ybzH – Uncharacterized HTH-type transcriptional regulator YbzH in Bacillus subtilis

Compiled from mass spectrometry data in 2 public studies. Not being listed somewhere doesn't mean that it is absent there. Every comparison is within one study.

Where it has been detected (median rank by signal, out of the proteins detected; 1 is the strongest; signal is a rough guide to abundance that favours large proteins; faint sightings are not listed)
• cultured cells [rank 1400 of 2200 (1 study)]

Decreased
• 3% ethanol (60 min) vs untreated [Bacillus subtilis PY79 wild-type cells]: quantified only in WT untreated (n=3)
• 3% ethanol (60 min) vs untreated, in stressosome deletion strain [Bacillus subtilis PY79 cells with clean deletion of rsbRA-rsbS and all other stressosome components]: quantified only in Deletion untreated (n=3)
• 3% ethanol (60 min) vs untreated, in rsbRA/rsbS stop-codon strain [Bacillus subtilis PY79 cells with stop codons in rsbRA and rsbS and deletion of other stressosome components]: quantified only in Stop untreated (n=3)